vcla (Vinculin), Danio rerio

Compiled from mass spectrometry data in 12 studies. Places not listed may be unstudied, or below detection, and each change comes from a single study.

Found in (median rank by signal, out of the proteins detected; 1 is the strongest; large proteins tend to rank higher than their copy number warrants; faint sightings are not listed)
atrium — no. 180 of 5300 (1 study)
ventricle — no. 210 of 5000 (1 study)
gut — no. 71 of 480 (1 study)
larval trunk — no. 540 of 5700 (1 study)
heart — no. 340 of 1200 (1 study)
gastrointestinal tract — no. 460 of 1700 (1 study)
embryo — no. 610 of 2700 (2 studies, 480 to 750)
testis — no. 760 of 1100 (1 study)
eye — no. 1400 of 2700 (1 study)
sperm — no. 1900 of 4700 (1 study)
PAC2 cells — no. 3500 of 6400 (1 study)

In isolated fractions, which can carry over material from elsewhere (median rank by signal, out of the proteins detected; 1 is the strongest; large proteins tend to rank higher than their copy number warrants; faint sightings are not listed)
lens, nucleus — no. 330 of 1500 (1 study)
lens, cortex — no. 450 of 1600 (1 study)